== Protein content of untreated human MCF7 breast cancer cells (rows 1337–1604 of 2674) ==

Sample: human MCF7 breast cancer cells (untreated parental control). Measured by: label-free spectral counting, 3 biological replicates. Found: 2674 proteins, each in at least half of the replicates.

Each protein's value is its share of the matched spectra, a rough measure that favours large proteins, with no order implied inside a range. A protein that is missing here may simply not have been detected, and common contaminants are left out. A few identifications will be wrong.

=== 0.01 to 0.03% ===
ATP-binding cassette sub-family F member 2 (ABCF2); BRISC complex subunit Abraxas 2 (ABRAXAS2); Fatty acid CoA ligase Acsl3 (ACSL3); Acyl-CoA synthetase short-chain family member 3, mitochondrial (ACSS3); AH receptor-interacting protein (AIP); Adenylate kinase 2, mitochondrial (AK2); A-kinase anchor protein 8 (AKAP8); Aldehyde dehydrogenase X, mitochondrial (ALDH1B1); Delta-1-pyrroline-5-carboxylate dehydrogenase, mitochondrial (ALDH4A1); Anillin (ANLN); Acidic leucine-rich nuclear phosphoprotein 32 family member E (ANP32E); Annexin A11 (ANXA11); Annexin A4 (ANXA4); AP-1 complex subunit mu-2 (AP1M2); MICOS complex subunit MIC27 (APOOL); ADP-ribosylation factor 5 (ARF5); AT-rich interactive domain-containing protein 1A (ARID1A); AT-rich interactive domain-containing protein 2 (ARID2); Actin-related protein 2/3 complex subunit 2 (ARPC2); Set1/Ash2 histone methyltransferase complex subunit ASH2 (ASH2L); Asparagine synthetase [glutamine-hydrolyzing] (ASNS); ATPase family AAA domain-containing protein 2B (ATAD2B); ATP synthase F(1) complex subunit gamma, mitochondrial (ATP5F1C); ATP synthase F(1) complex subunit delta, mitochondrial (ATP5F1D); V-type proton ATPase subunit B, brain isoform (ATP6V1B2); V-type proton ATPase subunit E 1 (ATP6V1E1); Bromodomain adjacent to zinc finger domain protein 1A (BAZ1A); Basal cell adhesion molecule (BCAM).
Pre-mRNA-splicing factor SPF27 (BCAS2); Protein bicaudal D homolog 2 (BICD2); BLOC-1-related complex subunit 7 (BORCS7); Ashwin (C2orf49); UPF0488 protein C8orf33 (C8orf33); Cell division cycle and apoptosis regulator protein 1 (CCAR1); Coiled-coil domain-containing protein 12 (CCDC12); PAT complex subunit CCDC47 (CCDC47); Pre-mRNA-processing factor 17 (CDC40); Serine/threonine-protein kinase MRCK beta (CDC42BPB); Cyclin-dependent kinase 1 (CDK1); CDGSH iron-sulfur domain-containing protein 1 (CISD1); Coatomer subunit epsilon (COPE); COP9 signalosome complex subunit 7a (COPS7A); Cleavage and polyadenylation specificity factor subunit 2 (CPSF2); Cleavage and polyadenylation specificity factor subunit 3 (CPSF3); Crooked neck-like protein 1 (CRNKL1); C-terminal-binding protein 1 (CTBP1); Protein CUSTOS (CUSTOS); C-X-C chemokine receptor type 4 (CXCR4); DDB1- and CUL4-associated factor 8 (DCAF8); L-xylulose reductase (DCXR); Probable ATP-dependent RNA helicase DDX20 (DDX20); Probable ATP-dependent RNA helicase DDX46 (DDX46); Derlin-1 (DERL1); DNA fragmentation factor subunit alpha (DFFA); Dihydroorotate dehydrogenase (quinone), mitochondrial (DHODH); Diablo IAP-binding mitochondrial protein (DIABLO).
DnaJ homolog subfamily B member 12 (DNAJB12); DnaJ homolog subfamily B member 2 (DNAJB2); DnaJ homolog subfamily C member 9 (DNAJC9); Dynein light chain 1, cytoplasmic (DYNLL1); Dynein light chain 2, cytoplasmic (DYNLL2); Dynein light chain Tctex-type 1 (DYNLT1); Dynein light chain Tctex-type 3 (DYNLT3); Probable rRNA-processing protein EBP2 (EBNA1BP2); Enoyl-CoA delta isomerase 1, mitochondrial (ECI1); Proteasome adapter and scaffold protein ECM29 (ECPAS); Eukaryotic translation initiation factor 4 gamma 2 (EIF4G2); Eukaryotic translation initiation factor 5 (EIF5); Epidermal growth factor receptor kinase substrate 8-like protein 1 (EPS8L1); ERO1-like protein alpha (ERO1A); Exocyst complex component 2 (EXOC2); Exosome complex component RRP43 (EXOSC8); Fumarylacetoacetase (FAH); Protein NOXP20 (FAM114A1); Protein FAM114A2 (FAM114A2); Protein FAM136A (FAM136A); Protein FAM98B (FAM98B); Phenylalanine--tRNA ligase beta subunit (FARSB); Four and a half LIM domains protein 1 (FHL1); Flotillin-2 (FLOT2); Fragile X messenger ribonucleoprotein 1 (FMR1); Ras GTPase-activating protein-binding protein 2 (G3BP2); Transcriptional repressor p66-alpha (GATAD2A); ATPase GET3 (GET3).
Elongation factor G, mitochondrial (GFM1); Alpha-galactosidase A (GLA); Beta-galactosidase (GLB1); Glycolipid transfer protein (GLTP); Golgin subfamily A member 1 (GOLGA1); G-patch domain and KOW motifs-containing protein (GPKOW); General transcription factor IIF subunit 2 (GTF2F2); General transcription factor II-I (GTF2I); Very-long-chain (3R)-3-hydroxyacyl-CoA dehydratase 2 (HACD2); Very-long-chain (3R)-3-hydroxyacyl-CoA dehydratase 3 (HACD3); Heme-binding protein 1 (HEBP1); HIG1 domain family member 2A, mitochondrial (HIGD2A); HIRA-interacting protein 3 (HIRIP3); Homer protein homolog 3 (HOMER3); Peroxisomal multifunctional enzyme type 2 (HSD17B4); 17S U2 SnRNP complex component HTATSF1 (HTATSF1); Immunoglobulin superfamily member 3 (IGSF3); Protein Red (IK); 2-hydroxyacyl-CoA lyase 2 (ILVBL); Lysine-specific demethylase 2A (KDM2A); Chromosome-associated kinesin KIF4A (KIF4A); Kinesin heavy chain isoform 5C (KIF5C); Histone-lysine N-methyltransferase 2A (KMT2A); Importin subunit alpha-3 (KPNA4); KRR1 small subunit processome component homolog (KRR1); Laminin subunit gamma-1 (LAMC1); Ragulator complex protein LAMTOR1 (LAMTOR1); Ragulator complex protein LAMTOR5 (LAMTOR5).
La-related protein 7 (LARP7); Lipoma-preferred partner (LPP); Latexin (LXN); Core histone macro-H2A.2 (MACROH2A2); Protein MAK16 homolog (MAK16); Dual specificity mitogen-activated protein kinase kinase 2 (MAP2K2); Methionine adenosyltransferase 2 subunit beta (MAT2B); N(6)-adenosine-methyltransferase catalytic subunit METTL3 (METTL3); Melanoma inhibitory activity protein 2 (MIA2); Mitotic deacetylase-associated SANT domain protein (MIDEAS); Mitotic interactor and substrate of PLK1 (MISP); Protein MIX23 (MIX23); Melanophilin (MLPH); MOB kinase activator 1B (MOB1B); Helicase MOV-10 (MOV10); Methylthioribose-1-phosphate isomerase (MRI1); Small ribosomal subunit protein mS23 (MRPS23); Small ribosomal subunit protein uS7m (MRPS7); NADH-ubiquinone oxidoreductase chain 5 (MT-ND5); Metastasis-associated protein MTA2 (MTA2); Myotrophin (MTPN); Unconventional myosin-Ib (MYO1B); Unconventional myosin-Va (MYO5A); Nucleus accumbens-associated protein 1 (NACC1); Alpha-soluble NSF attachment protein (NAPA); Asparagine--tRNA ligase, cytoplasmic (NARS1); NADH dehydrogenase [ubiquinone] 1 alpha subcomplex subunit 10, mitochondrial (NDUFA10); NADH dehydrogenase [ubiquinone] 1 beta subcomplex subunit 9 (NDUFB9).
NADH-ubiquinone oxidoreductase 75 kDa subunit, mitochondrial (NDUFS1); NADH dehydrogenase [ubiquinone] iron-sulfur protein 6, mitochondrial (NDUFS6); Negative elongation factor A (NELFA); NIF3-like protein 1 (NIF3L1); 60S ribosomal export protein NMD3 (NMD3); NAD(P) transhydrogenase, mitochondrial (NNT); Ribosome biogenesis protein NOP53 (NOP53); Ribosome biogenesis protein NSA2 homolog (NSA2); Nucleotide triphosphate diphosphatase NUDT15 (NUDT15); Protein O-GlcNAcase (OGA); Polyadenylate-binding protein 2 (PABPN1); Poly(A) polymerase alpha (PAPOLA); Protein RRP5 homolog (PDCD11); Pescadillo homolog (PES1); Peroxisomal membrane protein 11B (PEX11B); Peroxisomal membrane protein PEX14 (PEX14); Prefoldin subunit 1 (PFDN1); Prefoldin subunit 5 (PFDN5); ATP-dependent 6-phosphofructokinase, muscle type (PFKM); Lysine-specific demethylase PHF2 (PHF2); 1-phosphatidylinositol 4,5-bisphosphate phosphodiesterase gamma-1 (PLCG1); Bifunctional polynucleotide phosphatase/kinase (PNKP); Polyribonucleotide nucleotidyltransferase 1, mitochondrial (PNPT1); Pogo transposable element with ZNF domain (POGZ); Polymerase delta-interacting protein 3 (POLDIP3); DNA-directed RNA polymerase III subunit RPC2 (POLR3B); Liprin-alpha-1 (PPFIA1); Protein phosphatase 1H (PPM1H).
Protein phosphatase inhibitor 2 (PPP1R2); Protein phosphatase 1 regulatory subunit 7 (PPP1R7); Nuclear inhibitor of protein phosphatase 1 (PPP1R8); Serine/threonine-protein phosphatase 2A 56 kDa regulatory subunit epsilon isoform (PPP2R5E); Serine/threonine-protein phosphatase 2B catalytic subunit beta isoform (PPP3CB); Serine/threonine-protein phosphatase 4 catalytic subunit (PPP4C); Polyglutamine-binding protein 1 (PQBP1); PRAME family member 19 (PRAMEF19); cAMP-dependent protein kinase type I-alpha regulatory subunit (PRKAR1A); Protein kinase C delta type (PRKCD); Interferon-inducible double-stranded RNA-dependent protein kinase activator A (PRKRA); U4/U6 small nuclear ribonucleoprotein Prp4 (PRPF4); Ribose-phosphate pyrophosphokinase 1 (PRPS1); Ribose-phosphate pyrophosphokinase 3 (PRPS1L1); Protein PRRC2A (PRRC2A); Proteasome subunit beta type-2 (PSMB2); Phosphoserine phosphatase (PSPH); Pyrroline-5-carboxylate reductase 2 (PYCR2); Ras-related protein Rab-39B (RAB39B); Ras-related protein Rab-3A (RAB3A); Ras-related protein Rab-3C (RAB3C); Ras-related protein Rab-3D (RAB3D); Ras-related protein Rab-5B (RAB5B); Ras-related protein Rab-6A (RAB6A); Ras-related protein Rab-8B (RAB8B); Ras-related C3 botulinum toxin substrate 1 (RAC1); Ras-related protein Rap-1A (RAP1A); Replication factor C subunit 1 (RFC1).
Replication factor C subunit 4 (RFC4); Transforming protein RhoA (RHOA); Rho-related GTP-binding protein RhoC (RHOC); Replication protein A 32 kDa subunit (RPA2); Large ribosomal subunit protein uL16 (RPL10); Large ribosomal subunit protein eL15 (RPL15); Large ribosomal subunit protein eL42 (RPL36A); Small ribosomal subunit protein uS8 (RPS15A); Small ribosomal subunit protein eS25 (RPS25); Small ribosomal subunit protein eS26 (RPS26); Ribosomal RNA processing protein 1 homolog A (RRP1); RNA transcription, translation and transport factor protein (RTRAF); SUMO-activating enzyme subunit 1 (SAE1); Protein strawberry notch homolog 1 (SBNO1); Sterol carrier protein 2 (SCP2); Semaphorin-4C (SEMA4C); Selenide, water dikinase 1 (SEPHS1); Actin-histidine N-methyltransferase (SETD3); Sphingosine-1-phosphate lyase 1 (SGPL1); Monocarboxylate transporter 1 (SLC16A1); Electrogenic aspartate/glutamate antiporter SLC25A13, mitochondrial (SLC25A13); High affinity copper uptake protein 1 (SLC31A1); SRA stem-loop-interacting RNA-binding protein, mitochondrial (SLIRP); Mothers against decapentaplegic homolog 2 (SMAD2); Structural maintenance of chromosomes protein 6 (SMC6); Msx2-interacting protein (SPEN); Spermidine synthase (SRM); Signal recognition particle 14 kDa protein (SRP14).
Signal recognition particle subunit SRP68 (SRP68); Signal recognition particle receptor subunit alpha (SRPRA); Serine/arginine-rich splicing factor 6 (SRSF6); Single-stranded DNA-binding protein, mitochondrial (SSBP1); Striatin-interacting protein 1 (STRIP1); Sulfotransferase 2B1 (SULT2B1); Small ubiquitin-related modifier 3 (SUMO3); Transcription elongation factor SPT6 (SUPT6H); Transforming acidic coiled-coil-containing protein 3 (TACC3); TBC1 domain family member 10B (TBC1D10B); Tubulin-folding cofactor B (TBCB); F-box-like/WD repeat-containing protein TBL1XR1 (TBL1XR1); Ribosome quality control complex subunit TCF25 (TCF25); Trefoil factor 1 (TFF1); Putative divalent cation/proton antiporter TMEM165 (TMEM165); Transmembrane protein 214 (TMEM214); Transmembrane protein 263 (TMEM263); TATA element modulatory factor (TMF1); Thioredoxin-related transmembrane protein 1 (TMX1); Transportin-1 (TNPO1); Toll-interacting protein (TOLLIP); Mitochondrial import receptor subunit TOM70 (TOMM70); Translationally-controlled tumor protein (TPT1); TNF receptor-associated factor 2 (TRAF2); Pseudouridylate synthase TRUB1 (TRUB1); Elongation factor Ts, mitochondrial (TSFM); Thiosulfate:glutathione sulfurtransferase (TSTD1); Gamma-tubulin complex component 2 (TUBGCP2).
Twinfilin-2 (TWF2); Splicing factor U2AF 35 kDa subunit-like protein (U2AF1L5); Ubiquitin-conjugating enzyme E2 variant 2 (UBE2V2); Ubiquilin-2 (UBQLN2); UBX domain-containing protein 1 (UBXN1); Vesicle-associated membrane protein 8 (VAMP8); Vacuolar protein sorting-associated protein 18 homolog (VPS18); Serine/threonine-protein kinase VRK1 (VRK1); Vesicle transport through interaction with t-SNAREs homolog 1B (VTI1B); WASH complex subunit 2D (WASHC2D); Serine/threonine-protein kinase WNK1 (WNK1); YTH domain-containing family protein 3 (YTHDF3); Zinc finger CCCH domain-containing protein 4 (ZC3H4); Zinc finger matrin-type protein 2 (ZMAT2); DBIRD complex subunit ZNF326 (ZNF326); Protein ZNRD2 (ZNRD2).